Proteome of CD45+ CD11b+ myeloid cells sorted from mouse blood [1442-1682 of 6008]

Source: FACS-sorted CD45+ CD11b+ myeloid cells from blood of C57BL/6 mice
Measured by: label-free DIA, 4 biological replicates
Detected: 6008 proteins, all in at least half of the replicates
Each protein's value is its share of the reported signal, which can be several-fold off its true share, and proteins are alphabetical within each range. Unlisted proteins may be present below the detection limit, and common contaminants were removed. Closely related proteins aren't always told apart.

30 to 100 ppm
Acads [Q07417]
Acat2 [Q8CAY6]
Ace [P09470]
Acp1 [Q9D358]
Acsl4 [Q9QUJ7]
Adam10 [O35598]
Add3 [Q9QYB5]
Adk [P55264]
Adrm1 [Q9JKV1]
Ampd2 [Q9DBT5]
Anxa7 [Q07076]
Ap1g2 [O88512]
Ap1s2 [Q3TIV9]
Arid2 [E9Q7E2]
Arpp19 [P56212]
Atp5f1e [P56382]
Avl9 [Q80U56]
B4galnt1 [Q09200]
Bax [Q07813]
Bclaf1 [Q8K019]
Btf3 [Q64152]
Bub3 [Q9WVA3]
Camk2g [Q923T9]
Casp8 [O89110]
Cc2d1a [Q8K1A6]
Ccl6 [P27784]
Cdk2 [P97377]
Cdkn2aip [Q8BI72]
Cdv3 [Q4VAA2]
Chlsn [Q9CXL3]
Chmp2a [Q9DB34]
Clec7a [Q6QLQ4]
Cmas [Q99KK2]
Col9a1 [Q05722]
Copg2 [Q9QXK3]
Cpsf6 [H3BJW3]
Crkl [P47941]
Csnk2a2 [O54833]
Ctps2 [P70303]
Ctsw [P56203]
Cyc1 [Q9D0M3]
Cyfip1 [Q7TMB8]
Cyth4 [Q80YW0]
Dad1 [P61804]
Daglb [Q91WC9]
Ddx39a [Q8VDW0]
Dennd6a [Q8BH65]
Dhfr [P00375]
Dnajc3 [Q91YW3]
Dnajc9 [Q91WN1]
Dync1li1 [Q8R1Q8]
Echs1 [Q8BH95]
Ecm1 [Q61508]
Eef2k [O08796]
Eif1 [P48024]
Eif1ax [Q8BMJ3]
Eif2ak3 [Q9Z2B5]
Eif3c [Q8R1B4]
Eif3g [Q9Z1D1]
Eif3h [Q91WK2]
Eif3l [Q8QZY1]
Eif4a2 [P10630]
Epb42 [P49222]
Eprs1 [Q8CGC7]
Ercc6l [Q8BHK9]
Fbn1 [Q61554]
Fgg [Q8VCM7]
Flnb [Q80X90]
Fmo5 [P97872]
Fstl1 [Q62356]
Gak [Q99KY4]
Gart [Q64737]
Glb1 [P23780]
Glod4 [Q9CPV4]
Glyr1 [D3YYT1]
Gp1bb [P56400]
Gps1 [G3UXW9]
Gripap1 [Q8VD04]
Gspt1 [Q8R050]
Gucy1b1 [O54865]
Gvin1 [L7N451]
Gzmb [P04187]
Huwe1 [Q7TMY8]
Iars2 [Q8BIJ6]
Ifi47 [Q61635]
Igfbp4 [P47879]
Ist1 [Q9CX00]
Itpr3 [P70227]
Jak1 [B1ASP2]
Jpt2 [Q6PGH2]
Kras [P32883]
Lars1 [Q8BMJ2]
Lbp [Q61805]
Letm1 [Q9Z2I0]
Lpcat2 [Q8BYI6]
Luc7l [Q9CYI4]
Lyz1 [P17897]
Map2k4 [P47809]
Mapre1 [Q61166]
Matr3 [Q8K310]
Mboat7 [Q8CHK3]
Mcm5 [P49718]
Meak7 [Q8K0P3]
Metap1 [Q8BP48]
Mif [P34884]
Mindy3 [Q9CV28]
Mki67 [E9PVX6]
Mlec [Q6ZQI3]
Mrpl48 [E9QPQ8]
Mrps18b [Q99N84]
Msh2 [P43247]
Myo1c [Q9WTI7]
Myo9b [E9PZW8]
Nadk [P58058]
Nampt [Q99KQ4]
Ncln [Q8VCM8]
Ncstn [P57716]
Ndufa13 [Q9ERS2]
Ndufa6 [Q9CQZ5]
Ndufb6 [Q3UIU2]
Ndufs3 [Q9DCT2]
Nedd4 [P46935]
Nedd9 [O35177]
Neo1 [P97798]
Nhp2 [Q9CRB2]
Nln [Q91YP2]
Nqo1 [Q64669]
Nsf [P46460]
Nudt19 [P11930]
Nup210 [Q9QY81]
Oasl1 [Q8VI94]
Ogn [Q62000]
Olfml3 [Q8BK62]
Osbp [Q3B7Z2]
Oxct1 [Q9D0K2]
P2rx1 [P51576]
Paf1 [Q8K2T8]
Paics [Q9DCL9]
Parp1 [Q921K2]
Pck2 [Q8BH04]
Pcna [P17918]
Pds5a [Q6A026]
Pf4 [Q9Z126]
Pfas [Q5SUR0]
Pfkfb4 [Q6DTY7]
Pgk2 [P09041]
Pgm2 [Q7TSV4]
Pgp [Q8CHP8]
Phb1 [P67778]
Pi4ka [E9Q3L2]
Picalm [Q7M6Y3]
Pigk [Q9CXY9]
Pik3r4 [Q8VD65]
Pitpnm1 [O35954]
Pls3 [Q99K51]
Plxdc2 [Q9DC11]
Poglut2 [Q9JHP7]
Ppic [P30412]
Ppp1r12a [Q9DBR7]
Prkab1 [Q9R078]
Prkar2b [P31324]
Prkdc [P97313]
Prmt1 [Q9JIF0]
Prpf40a [Q9R1C7]
Psmb10 [O35955]
Psmc3 [O88685]
Psmc4 [P54775]
Pspc1 [Q8R326]
Ptk2b [E9Q2A6]
Ptpre [P49446]
Pum1 [E9Q6M7]
Qars1 [Q8BML9]
Ralgapb [F8WHN4]
Rasa3 [Q60790]
Rasgrp2 [Q9QUG9]
Rassf2 [Q8BMS9]
Rbpj [P31266]
Rflnb [Q5SVD0]
Rgs19 [Q9CX84]
Rnasel [Q05921]
Rplp2 [P99027]
Rps11 [P62281]
Rps15 [P62843]
Rrbp1 [Q99PL5]
RtcA [Q9D7H3]
S100a13 [P97352]
Sdha [Q8K2B3]
Sdhb [Q9CQA3]
Sec23b [Q9D662]
Sec23ip [G3X928]
Septin1 [P42209]
Sf3a3 [Q9D554]
Sfxn1 [Q99JR1]
Sgpl1 [Q8R0X7]
Sh2b2 [Q9JID9]
Sh2d3c [Q9QZS8]
Sh3bp1 [P55194]
Sh3glb1 [Q9JK48]
Shmt1 [P50431]
Slc16a3 [P57787]
Slc25a13 [Q9QXX4]
Slc27a4 [Q91VE0]
Slc3a2 [P10852]
Smad2 [Q62432]
Smarca5 [Q91ZW3]
Smc4 [Q8CG47]
Smpdl3a [P70158]
Snrnp200 [Q6P4T2]
Snrnp40 [Q6PE01]
Snrnp70 [Q62376]
Sord [Q64442]
Sp110 [Q8BVK9]
Spag7 [Q7TNE3]
Srp54 [P14576]
Srsf4 [Q542V3]
Ssr1 [Q9CY50]
Stk17b [Q8BG48]
Suclg1 [Q9WUM5]
Sult1a1 [P52840]
Supt16 [G3X956]
Supt6h [Q62383]
Taok3 [Q8BYC6]
Tcirg1 [Q9JHF5]
Tecr [Q9CY27]
Tes [Q921W7]
Tiprl [Q8BH58]
Tns3 [A0A5F8MP98]
Tomm34 [Q9CYG7]
Tprg1l [Q9DBS2]
Tut7 [Q5BLK4]
Ubp1 [Q811S7]
Uqcrq [Q9CQ69]
Utp18 [Q5SSI6]
Vps29 [Q9QZ88]
Vps52 [Q8C754]
Vwa5a [Q99KC8]
Wbp11 [Q923D5]
Xpnpep3 [B7ZMP1]
Ywhaq [P68254]
Zmynd8 [A2A483]
Znf207 [Q9JMD0]